Borcs6 BLOC-1-related complex subunit 6 in Mus musculus [Q9D6W8]

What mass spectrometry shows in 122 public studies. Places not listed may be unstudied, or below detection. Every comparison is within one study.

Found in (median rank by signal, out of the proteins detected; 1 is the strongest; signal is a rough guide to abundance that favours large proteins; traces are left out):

- bone marrow-derived dendritic cells | rank 490 of 2600 (1 study)
- mast cells | rank 1100 of 6600 (1 study)
- bone marrow-derived dendritic cells (Mus musculus with Murine coronavirus) | rank 730 of 2600 (1 study)
- olfactory bulb | rank 1300 of 3600 (1 study)
- peritoneal macrophages | rank 2500 of 6800 (1 study)
- heart | rank 2500 of 4600 (3 studies, 2200 to 3100)
- splenic red pulp macrophages | rank 3000 of 6400 (1 study)
- dentate gyrus | rank 2600 of 4700 (1 study)
- mIMCD3 cells | rank 2900 of 5400 (1 study)
- cerebellum | rank 3200 of 6000 (1 study)
- glomerulus | rank 3300 of 6300 (3 studies, 2900 to 4800)
- microglia | rank 3300 of 6300 (7 studies, 1200 to 4300)
- hypothalamus | rank 3600 of 7100 (3 studies, 3500 to 4800)
- subcutaneous white adipose tissue | rank 3500 of 6900 (2 studies, 2500 to 4500)
- midbrain | rank 3100 of 5100 (1 study)
- lung tumor | rank 3200 of 5500 (1 study)
- epididymal white adipose tissue | rank 3600 of 6700 (2 studies, 2600 to 4600)
- B cells | rank 3700 of 6800 (2 studies, 3100 to 4300)
- brown adipose tissue | rank 3100 of 4700 (1 study)
- spinal cord macrophages | rank 4200 of 8400 (1 study)
- AML cells | rank 3500 of 5600 (1 study)
- CD8 T cells | rank 4000 of 6800 (2 studies, 3000 to 5000)
- striatum | rank 4000 of 7000 (2 studies, 3200 to 4900)
- dorsal root ganglion | rank 4300 of 7900 (3 studies, 2600 to 6100)
- round spermatids | rank 4100 of 7000 (1 study)
- activated B cells | rank 4300 of 7800 (2 studies, 4100 to 4500)
- Th17 cells | rank 3800 of 6000 (1 study)
- gonadal white adipocytes | rank 4300 of 7600 (1 study)
- liver | rank 4200 of 7200 (6 studies, 230 to 5400)
- podocytes | rank 4300 of 7400 (1 study)
- B16-F10 cells | rank 4300 of 7400 (1 study)
- lung | rank 4200 of 7100 (4 studies, 3500 to 5300)
- hippocampus | rank 4200 of 7000 (4 studies, 800 to 5000)
- sciatic nerve | rank 4300 of 7200 (3 studies, 3300 to 5000)
- CD4+ T cells | rank 4000 of 6100 (1 study)
- brain | rank 4300 of 7200 (10 studies, middle half 3800 to 5000)
- cerebral cortex | rank 4300 of 7000 (5 studies, 4100 to 5700)
- retina | rank 4400 of 7300 (3 studies, 3100 to 4500)
- cultured microglia | rank 4300 of 7000 (1 study)
- γδT17 cells | rank 4000 of 6100 (1 study)
- glomeruli | rank 5100 of 9700 (1 study)
- cytotoxic T cells | rank 4200 of 6600 (1 study)
- bone marrow-derived macrophages | rank 4700 of 7800 (3 studies, 2300 to 5400)
- cortex | rank 4300 of 6700 (1 study)
- testis | rank 4900 of 8500 (4 studies, 3100 to 6100)
- pancreatic cancer cells | rank 4500 of 7100 (1 study)
- liver sinusoidal endothelial cells | rank 4300 of 6500 (1 study)
- hepatoma cells | rank 5100 of 8600 (1 study)
- spinal cord stem cell cultures | rank 4900 of 7700 (1 study)
- spleen | rank 5200 of 8500 (4 studies, 4400 to 5400)
- colon epithelial cells | rank 4800 of 7300 (2 studies, 4400 to 5300)
- bone marrow inflammatory monocytes | rank 4600 of 6700 (1 study)
- intestinal epithelial cells | rank 4900 of 7300 (1 study)
- thymus | rank 5100 of 7900 (2 studies, 4900 to 5300)
- pancreatic islets | rank 5300 of 8400 (3 studies, 3300 to 5400)
- colon | rank 5400 of 8800 (3 studies, 2900 to 6300)
- thalamus | rank 5500 of 8800 (1 study)
- ovary | rank 5300 of 7900 (1 study)
- BV-2 cells | rank 5400 of 8100 (1 study)
- pancreas | rank 5400 of 7900 (1 study)
- IMG microglial cells | rank 5600 of 8100 (1 study)
- embryonic fibroblasts | rank 5700 of 8300 (2 studies, 5300 to 6100)
- visceral adipose tissue | rank 6000 of 8700 (1 study)

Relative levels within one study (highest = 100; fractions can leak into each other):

- microglia 100, cultured microglia 62, BV-2 cells 39

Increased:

- primary CD4+ T cells from mice transduced with a Foxk1 vector vs primary CD4+ T cells from mice transduced with an empty vector; FOXK1 overexpression vs empty vector, both activated with CD3/CD28 for 24 h: 1.5-fold (n=4)
- cultured mouse keratinocytes co-cultured with dermal fibroblasts; Foxn1 overexpression vs GFP control, both in normoxia: 1.6-fold
- cultured mouse keratinocytes co-cultured with dermal fibroblasts; Foxn1 overexpression vs GFP control, both in hypoxia: 2-fold
- kidney of mice with hepatocyte-specific Uox deletion and control mice; liver-specific Uox knockout vs control: 1.5-fold (n=6)
- livers of adult female mice after 24 h fasting; hepatocyte Tsc1 knockout with RagA GTP vs wild type: 1.3-fold (n=4)
- cytoplasmic fraction of livers from 3-month-old C57BL/6 mice; hepatocyte Atg7 knockout with p62 S351A vs control: 4.1-fold
- quiescent primary lung fibroblasts from mice, grown to confluence in culture; 450 mOsm/l medium vs 350 mOsm/l control, both at 37 °C: 1.3-fold (n=2)
- mouse MH22a hepatoma cells; tirapazamine-resistant subline (kept in 5 µM tirapazamine) vs parental line: 2.3-fold (n=3)
- sorted male germ cells from mouse testis; early diplotene vs late pachytene spermatocytes: 1.9-fold (n=3)
- spleen of C57BL/6J mice; 4 weeks vs 1 week of age: 1.5-fold (n=10)

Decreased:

- primary B cells from mouse lymph nodes; activated vs naive: 2.5-fold (n=3)
- CD19+ B cells sorted from lymph nodes of adult C57BL/6 mice; LPS and IL-4 (24 h) vs naive: 2.9-fold (n=3)
- B cells purified from lymph nodes of adult C57BL/6 mice; anti-CD40 (40 h) vs naive: 2.1-fold (n=3)
- B cells purified from lymph nodes of adult C57BL/6 mice; anti-CD40 + IL-4 (40 h) vs naive: 2.5-fold (n=3)
- B cells purified from lymph nodes of adult C57BL/6 mice; anti-IgM (40 h) vs naive: 8.5-fold (n=3)
- B cells purified from lymph nodes of adult C57BL/6 mice; anti-IgM + anti-CD40 (40 h) vs naive: 5.7-fold (n=3); this study has 2 more such comparisons
- flow-sorted bone marrow neutrophils of adult mice; Candida albicans infection (5 days) vs PBS injection: 2.2-fold (n=3)
- CD8+ T cells from wild-type mice; CD3/CD28 stimulation for 48 h vs not stimulated, Foxk1 knockout: 1.8-fold (n=4)
- EpCAM+ colonic epithelial cells sorted from distal colon of C57BL/6 mice; wild-type C. rodentium-attached cells (6 dpi) vs uninfected: 1.5-fold (n=3)
- EpCAM+ colonic epithelial cells sorted from distal colon of C57BL/6 mice; CRM12 C. rodentium-attached cells (6 dpi) vs uninfected: 1.5-fold (n=3)
- hypothalamus of male diet-induced obese C57BL/6J mice; GLP-1RA vs vehicle: 1.6-fold (n=5)
- primary hepatocytes isolated from liver of adult male C57BL/6NTac mice and 2D-cultured vs liver of adult male C57BL/6NTac mice; 24 h 2D culture of primary hepatocytes vs whole liver: 100-fold (n=8)

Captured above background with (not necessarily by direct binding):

- anti-HA pull-downs from immortalized mouse embryonic fibroblasts; LysoTag lysosome IP vs mock IP, wild-type VPS35: 25-fold (n=6)
- anti-HA pull-downs from immortalized mouse embryonic fibroblasts; LysoTag lysosome IP vs mock IP, VPS35 D620N: 46-fold (n=6)
- anti-HA pull-downs from homozygous VPS35 D620N knock-in mouse embryonic fibroblasts; LysoTag lysosome IP vs mock IP: 15-fold (n=6)
- lysosome immunoprecipitates from liver of adult mice; LysoTag (L+) lysosome IP vs control (L-) IP: 56-fold (n=3)
- anti-HA lysosome immunoprecipitates from mouse Neuro-2a neuroblastoma cells; TMEM192-3xHA anti-HA LysoIP vs untagged background, cells without human APOE: 18-fold (n=3)
- anti-HA lysosome immunoprecipitates from mouse Neuro-2a neuroblastoma cells; TMEM192-3xHA anti-HA LysoIP vs untagged background, cells expressing human APOE3: 12-fold (n=3)
- anti-HA lysosome immunoprecipitates from mouse Neuro-2a neuroblastoma cells; TMEM192-3xHA anti-HA LysoIP vs untagged background, cells expressing human APOE4: 14-fold (n=3)

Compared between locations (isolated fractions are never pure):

- Mus musculus; dorsal spinal cord vs dorsal root ganglia: 1.7-fold lower (n=6)
- Mus musculus nuclear extract; lung vs liver, ZT7: 2.8-fold higher (n=3)
- Mus musculus; pDC vs cDC1: quantified only in pDC (n=4)

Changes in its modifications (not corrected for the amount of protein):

- S173 phosphorylation (Q9D6W8): mouse 3T3-L1 adipocytes differentiated in culture; antimycin A vs untreated, both insulin-stimulated: 2.1-fold higher (n=4)
- S173 phosphorylation (Q9D6W8): quiescent primary lung fibroblasts from mice, grown to confluence in culture; 450 mOsm/l medium vs 350 mOsm/l control, both at 37 °C: 1.5-fold higher (n=2)
- S173 phosphorylation (Q9D6W8): quiescent primary lung fibroblasts from mice, grown to confluence in culture; 32 °C vs 37 °C, both in 350 mOsm/l medium: 1.4-fold lower (n=2)
- S54 phosphorylation (Q9D6W8): mouse 3T3-L1 adipocytes differentiated in culture; dexamethasone vs untreated, both insulin-stimulated: 2.9-fold lower (n=4)
- T201 phosphorylation (Q9D6W8): mouse 3T3-L1 adipocytes differentiated in culture; dexamethasone vs untreated, both insulin-stimulated: 1.7-fold higher (n=4)
- T201 phosphorylation (Q9D6W8): mouse 3T3-L1 adipocytes differentiated in culture; dexamethasone vs untreated, both unstimulated: 1.9-fold higher (n=4)